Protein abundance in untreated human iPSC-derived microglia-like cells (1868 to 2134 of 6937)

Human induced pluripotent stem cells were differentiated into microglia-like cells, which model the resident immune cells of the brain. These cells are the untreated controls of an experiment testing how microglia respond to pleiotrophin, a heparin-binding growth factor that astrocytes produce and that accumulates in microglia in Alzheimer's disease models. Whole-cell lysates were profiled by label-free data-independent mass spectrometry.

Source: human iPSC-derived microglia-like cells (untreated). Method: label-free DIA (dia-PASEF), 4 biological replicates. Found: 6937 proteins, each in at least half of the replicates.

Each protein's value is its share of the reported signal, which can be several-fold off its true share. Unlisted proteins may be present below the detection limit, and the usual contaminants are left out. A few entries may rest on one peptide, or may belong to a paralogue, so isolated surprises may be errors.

Gene	Protein name	Amount (ppm)
ACADSB	Short/branched chain specific acyl-CoA dehydrogenase, mitochondrial	68
HSP90AA4P	Putative heat shock protein HSP 90-alpha A4	68
PFKFB2	6-phosphofructo-2-kinase/fructose-2,6-bisphosphatase 2	68
NMI	N-myc-interactor	68
UFC1	Ubiquitin-fold modifier-conjugating enzyme 1	68
TMED4	Transmembrane emp24 domain-containing protein 4	68
HCCS	Holocytochrome c-type synthase	68
MRPL3	Large ribosomal subunit protein uL3m	68
EMC7	Endoplasmic reticulum membrane protein complex subunit 7	68
MTHFS	5-formyltetrahydrofolate cyclo-ligase	68
ACSL4	Long-chain-fatty-acid--CoA ligase 4	68
ANKRD44	Serine/threonine-protein phosphatase 6 regulatory ankyrin repeat subunit B	68
DHTKD1	2-oxoadipate dehydrogenase complex component E1	68
NDUFS6	NADH dehydrogenase [ubiquinone] iron-sulfur protein 6, mitochondrial	68
CDK5RAP3	CDK5 regulatory subunit-associated protein 3	67
ACYP2	Acylphosphatase-2	67
CD47	Leukocyte surface antigen CD47	67
CDV3	Protein CDV3 homolog	67
NCK1	SH2/SH3 adapter protein NCK1	67
PAPSS1	Bifunctional 3'-phosphoadenosine 5'-phosphosulfate synthase 1	67
SRP68	Signal recognition particle subunit SRP68	67
SUGT1	Protein SGT1 homolog	67
ATAD1	Outer mitochondrial transmembrane helix translocase	67
GBA3	Cytosolic beta-glucosidase	67
H6PD	GDH/6PGL endoplasmic bifunctional protein	67
VPS11	Vacuolar protein sorting-associated protein 11 homolog	67
MRPL23	Large ribosomal subunit protein uL23m	67
MCM5	DNA replication licensing factor MCM5	67
DOK3	Docking protein 3	67
CD1C	T-cell surface glycoprotein CD1c	67
RGS19	Regulator of G-protein signaling 19	66
CHORDC1	Cysteine and histidine-rich domain-containing protein 1	66
UPRT	Uracil phosphoribosyltransferase homolog	66
RANGAP1	Ran GTPase-activating protein 1	66
FIBP	Acidic fibroblast growth factor intracellular-binding protein	66
TBC1D9B	TBC1 domain family member 9B	66
OPA3	Optic atrophy 3 protein	66
SCO1	Protein SCO1 homolog, mitochondrial	66
CLTB	Clathrin light chain B	66
VPS4A	Vacuolar protein sorting-associated protein 4A	66
MT-ND4	NADH-ubiquinone oxidoreductase chain 4	66
NUDT3	Diphosphoinositol polyphosphate phosphohydrolase 1	66
WDR81	WD repeat-containing protein 81	66
VAC14	Protein VAC14 homolog	66
GRPEL1	GrpE protein homolog 1, mitochondrial	66
MPC2	Mitochondrial pyruvate carrier 2	66
NRDC	Nardilysin	66
RAB31	Ras-related protein Rab-31	65
ASCC3	Activating signal cointegrator 1 complex subunit 3	65
MAGED2	Melanoma-associated antigen D2	65
TIA1	Cytotoxic granule associated RNA binding protein TIA1	65
PSTPIP2	Proline-serine-threonine phosphatase-interacting protein 2	65
CUL1	Cullin-1	65
GALNT1	Polypeptide N-acetylgalactosaminyltransferase 1	65
SAFB2	Scaffold attachment factor B2	65
MARS1	Methionine--tRNA ligase, cytoplasmic	65
AP1S2	AP-1 complex subunit sigma-2	65
DRG1	Developmentally-regulated GTP-binding protein 1	65
CPSF3	Cleavage and polyadenylation specificity factor subunit 3	65
TCERG1	Transcription elongation regulator 1	65
TBCB	Tubulin-folding cofactor B	65
ITPR1	Inositol 1,4,5-trisphosphate-gated calcium channel ITPR1	65
PSMB5	Proteasome subunit beta type-5	65
TAOK1	Serine/threonine-protein kinase TAO1	65
ATP2B4	Plasma membrane calcium-transporting ATPase 4	65
ACOT1	Acyl-coenzyme A thioesterase 1	65
ARFGEF1	Brefeldin A-inhibited guanine nucleotide-exchange protein 1	65
CASP3	Caspase-3	65
SLC25A12	Electrogenic aspartate/glutamate antiporter SLC25A12, mitochondrial	65
PGP	Glycerol-3-phosphate phosphatase	65
PIP4K2A	Phosphatidylinositol 5-phosphate 4-kinase type-2 alpha	65
CEPT1	Choline/ethanolaminephosphotransferase 1	65
GNG2	Guanine nucleotide-binding protein G(I)/G(S)/G(O) subunit gamma-2	65
PSME3	Proteasome activator complex subunit 3	64
CUL3	Cullin-3	64
CD40	Tumor necrosis factor receptor superfamily member 5	64
NUP54	Nucleoporin p54	64
VAMP7	Vesicle-associated membrane protein 7	64
BPNT1	3'(2'),5'-bisphosphate nucleotidase 1	64
REL	Proto-oncogene c-Rel	64
MRPL53	Large ribosomal subunit protein mL53	64
POLR2B	DNA-directed RNA polymerase II subunit RPB2	64
COL10A1	Collagen alpha-1(X) chain	64
RAVER1	Ribonucleoprotein PTB-binding 1	64
SNRPB2	U2 small nuclear ribonucleoprotein B''	64
GLYR1	Cytokine-like nuclear factor N-PAC	64
THRAP3	Thyroid hormone receptor-associated protein 3	64
SPPL2A	Signal peptide peptidase-like 2A	64
AMDHD2	N-acetylglucosamine-6-phosphate deacetylase	64
POLR2A	DNA-directed RNA polymerase II subunit RPB1	64
KYAT3	Kynurenine--oxoglutarate transaminase 3	64
MPDU1	Mannose-P-dolichol utilization defect 1 protein	64
MRPL17	Large ribosomal subunit protein bL17m	64
L2HGDH	L-2-hydroxyglutarate dehydrogenase, mitochondrial	64
MSRA	Mitochondrial peptide methionine sulfoxide reductase	64
CYTH3	Cytohesin-3	64
CYB561D2	Transmembrane reductase CYB561D2	64
RNMT	mRNA cap guanine-N(7) methyltransferase	64
PPID	Peptidyl-prolyl cis-trans isomerase D	63
WDR82	WD repeat-containing protein 82	63
RANBP2	E3 SUMO-protein ligase RanBP2	63
CLCN7	H(+)/Cl(-) exchange transporter 7	63
LHPP	Phospholysine phosphohistidine inorganic pyrophosphate phosphatase	63
VRK1	Serine/threonine-protein kinase VRK1	63
MAPRE1	Microtubule-associated protein RP/EB family member 1	63
CHMP2A	Charged multivesicular body protein 2a	63
NHLRC3	NHL repeat-containing protein 3	63
TMEM126A	Transmembrane protein 126A	63
TFAM	Transcription factor A, mitochondrial	63
YTHDF3	YTH domain-containing family protein 3	63
RAB39A	Ras-related protein Rab-39A	63
CCDC6	Coiled-coil domain-containing protein 6	63
MCM7	DNA replication licensing factor MCM7	63
OSBPL8	Oxysterol-binding protein-related protein 8	63
NEK7	Serine/threonine-protein kinase Nek7	63
POTEKP	Putative beta-actin-like protein 3	63
LYPLAL1	Lysophospholipase-like protein 1	63
MYO1D	Unconventional myosin-Id	63
DHCR7	7-dehydrocholesterol reductase	63
PIK3CD	Phosphatidylinositol 4,5-bisphosphate 3-kinase catalytic subunit delta isoform	63
HDHD2	Haloacid dehalogenase-like hydrolase domain-containing protein 2	63
COMMD4	COMM domain-containing protein 4	63
SPI1	Transcription factor PU.1	63
ATP2A3	Sarcoplasmic/endoplasmic reticulum calcium ATPase 3	63
CIAO1	Probable cytosolic iron-sulfur protein assembly protein CIAO1	63
SARS2	Serine--tRNA ligase, mitochondrial	63
MICOS10	MICOS complex subunit MIC10	62
TK2	Thymidine kinase 2, mitochondrial	62
DCK	Deoxycytidine kinase	62
MPST	3-mercaptopyruvate sulfurtransferase	62
CPSF7	Cleavage and polyadenylation specificity factor subunit 7	62
SMARCA4	SWI/SNF-related matrix-associated actin-dependent regulator of chromatin subfamily A member 4	62
RO60	RNA-binding protein RO60	62
NCOA5	Nuclear receptor coactivator 5	62
PPM1G	Protein phosphatase 1G	62
ADSL	Adenylosuccinate lyase	62
PTPN1	Tyrosine-protein phosphatase non-receptor type 1	62
STX11	Syntaxin-11	62
UCHL5	Ubiquitin carboxyl-terminal hydrolase isozyme L5	62
ACOT7	Cytosolic acyl coenzyme A thioester hydrolase	62
NBEAL2	Neurobeachin-like protein 2	62
ETFDH	Electron transfer flavoprotein-ubiquinone oxidoreductase, mitochondrial	62
SNRPC	U1 small nuclear ribonucleoprotein C	62
CCDC88B	Coiled-coil domain-containing protein 88B	62
OVCA2	Esterase OVCA2	62
BNIP2	BCL2/adenovirus E1B 19 kDa protein-interacting protein 2	62
AASDHPPT	L-aminoadipate-semialdehyde dehydrogenase-phosphopantetheinyl transferase	62
EMC2	ER membrane protein complex subunit 2	62
EEF1B2	Elongation factor 1-beta	62
EIF2B3	Translation initiation factor eIF2B subunit gamma	62
GFPT1	Glutamine--fructose-6-phosphate aminotransferase [isomerizing] 1	62
MVK	Mevalonate kinase	61
DOK2	Docking protein 2	61
TMOD3	Tropomodulin-3	61
DNAJC3	DnaJ homolog subfamily C member 3	61
OSBP	Oxysterol-binding protein 1	61
PPP5C	Serine/threonine-protein phosphatase 5	61
CLPX	ATP-dependent clpX-like chaperone, mitochondrial	61
RASSF2	Ras association domain-containing protein 2	61
CXorf38	Uncharacterized protein CXorf38	61
SIAE	Sialate O-acetylesterase	61
NPTN	Neuroplastin	61
RPL39/RPL39P5	Large ribosomal subunit protein eL39	61
IRF5	Interferon regulatory factor 5	61
FMNL3	Formin-like protein 3	61
SPR	Sepiapterin reductase	61
ECHDC3	Enoyl-CoA hydratase domain-containing protein 3, mitochondrial	61
STX6	Syntaxin-6	61
PNPT1	Polyribonucleotide nucleotidyltransferase 1, mitochondrial	60
CSNK1A1	Casein kinase I isoform alpha	60
EIF2B4	Translation initiation factor eIF2B subunit delta	60
TMEM167A	Protein kish-A	60
C1QA	Complement C1q subcomponent subunit A	60
GNA15	Guanine nucleotide-binding protein subunit alpha-15	60
NARS2	Asparaginyl-tRNA synthetase	60
PON2	Serum paraoxonase/arylesterase 2	60
SRSF10	Serine/arginine-rich splicing factor 10	60
SEPHS1	Selenide, water dikinase 1	60
COPG2	Coatomer subunit gamma-2	60
SMIM39	Small integral membrane protein 39	60
RHOT1	Mitochondrial Rho GTPase 1	60
DMGDH	Dimethylglycine dehydrogenase, mitochondrial	60
BCKDHB	2-oxoisovalerate dehydrogenase subunit beta, mitochondrial	60
C11orf68	UPF0696 protein C11orf68	60
ABHD16A	Phosphatidylserine lipase ABHD16A	60
CRYBB1	Beta-crystallin B1	60
TOR1A	Torsin-1A	60
ZC3HAV1	Zinc finger CCCH-type antiviral protein 1	60
RAF1	RAF proto-oncogene serine/threonine-protein kinase	60
MTAP	S-methyl-5'-thioadenosine phosphorylase	60
VPS18	Vacuolar protein sorting-associated protein 18 homolog	60
WASHC4	WASH complex subunit 4	60
DCUN1D1	DCN1-like protein 1	60
PPIP5K2	Inositol hexakisphosphate and diphosphoinositol-pentakisphosphate kinase 2	59
TSNAX	Translin-associated protein X	59
CHI3L1	Chitinase-3-like protein 1	59
PYM1	Partner of Y14 and mago	59
UBE2E3	Ubiquitin-conjugating enzyme E2 E3	59
PDAP1	28 kDa heat- and acid-stable phosphoprotein	59
RHEB	GTP-binding protein Rheb	59
MCM3	DNA replication licensing factor MCM3	59
ISOC2	Isochorismatase domain-containing protein 2	59
PAAF1	Proteasomal ATPase-associated factor 1	59
MRPL4	Large ribosomal subunit protein uL4m	59
PI4KA	Phosphatidylinositol 4-kinase alpha	59
PLXNC1	Plexin-C1	59
MRPL13	Large ribosomal subunit protein uL13m	59
C11orf54	Ester hydrolase C11orf54	59
SUN2	SUN domain-containing protein 2	59
HAGH	Hydroxyacylglutathione hydrolase, mitochondrial	59
MRPL41	Large ribosomal subunit protein mL41	59
MRPL19	Large ribosomal subunit protein bL19m	59
NDUFB6	NADH dehydrogenase [ubiquinone] 1 beta subcomplex subunit 6	59
CDIPT	CDP-diacylglycerol--inositol 3-phosphatidyltransferase	59
PNN	Pinin	59
GGA2	ADP-ribosylation factor-binding protein GGA2	59
COL6A2	Collagen alpha-2(VI) chain	59
HLA-B	HLA class I histocompatibility antigen, B alpha chain	59
HGS	Hepatocyte growth factor-regulated tyrosine kinase substrate	59
SEH1L	Nucleoporin SEH1	59
SCFD1	Sec1 family domain-containing protein 1	59
MRPS2	Small ribosomal subunit protein uS2m	59
CRAT	Carnitine O-acetyltransferase	59
PAFAH1B3	Platelet-activating factor acetylhydrolase IB subunit alpha1	58
COX7C	Cytochrome c oxidase subunit 7C, mitochondrial	58
AGL	Glycogen debranching enzyme	58
NID2	Nidogen-2	58
CUL2	Cullin-2	58
NUMA1	Nuclear mitotic apparatus protein 1	58
PLGRKT	Plasminogen receptor (KT)	58
PHF5A	PHD finger-like domain-containing protein 5A	58
CLTA	Clathrin light chain A	58
SNX12	Sorting nexin-12	58
HACD3	Very-long-chain (3R)-3-hydroxyacyl-CoA dehydratase 3	58
PIK3CG	Phosphatidylinositol 4,5-bisphosphate 3-kinase catalytic subunit gamma isoform	58
LMAN1	Protein ERGIC-53	58
U2SURP	U2 snRNP-associated SURP motif-containing protein	58
FKBP15	FK506-binding protein 15	58
THOC1	THO complex subunit 1	57
TLE4	Transducin-like enhancer protein 4	57
RABGEF1	Rab5 GDP/GTP exchange factor	57
SARNP	SAP domain-containing ribonucleoprotein	57
XRN2	5'-3' exoribonuclease 2	57
CRYL1	Lambda-crystallin homolog	57
GSK3B	Glycogen synthase kinase-3 beta	57
SF1	Splicing factor 1	57
BABAM2	BRISC and BRCA1-A complex member 2	57
SUPT5H	Transcription elongation factor SPT5	57
DTNB	Dystrobrevin beta	57
AOX1	Aldehyde oxidase	57
SNX4	Sorting nexin-4	57
EDC4	Enhancer of mRNA-decapping protein 4	57
NUDT16L1	Tudor-interacting repair regulator protein	57
MRPL38	Large ribosomal subunit protein mL38	57
RAE1	mRNA export factor RAE1	57
KIF2A	Kinesin-like protein KIF2A	57
GATD1	Glutamine amidotransferase-like class 1 domain-containing protein 1	56
CLEC5A	C-type lectin domain family 5 member A	56
MRPL47	Large ribosomal subunit protein uL29m	56
RASAL1	RasGAP-activating-like protein 1	56
CHMP4A	Charged multivesicular body protein 4a	56
CWC22	Pre-mRNA-splicing factor CWC22 homolog	56
VAPB	Vesicle-associated membrane protein-associated protein B/C	56
MRPS18A	Large ribosomal subunit protein mL66	56
CLINT1	Clathrin interactor 1	56
PPP2CA	Serine/threonine-protein phosphatase 2A catalytic subunit alpha isoform	56
UBLCP1	Ubiquitin-like domain-containing CTD phosphatase 1	56